Drosophila melanogaster His2A:CG33859 Histone H2A

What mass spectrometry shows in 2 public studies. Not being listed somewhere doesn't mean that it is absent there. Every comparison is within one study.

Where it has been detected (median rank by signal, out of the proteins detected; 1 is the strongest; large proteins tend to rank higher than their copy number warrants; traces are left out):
* midgut	rank 560 of 1400 (1 study)
* trachea	rank 480 of 700 (1 study)

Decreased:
* salm knockdown vs wild type [indirect flight muscles of adult Drosophila melanogaster]: 3-fold (n=2)

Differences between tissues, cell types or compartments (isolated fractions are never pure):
* jump muscle vs flight muscle [Drosophila melanogaster]: 1.5-fold lower (n=2)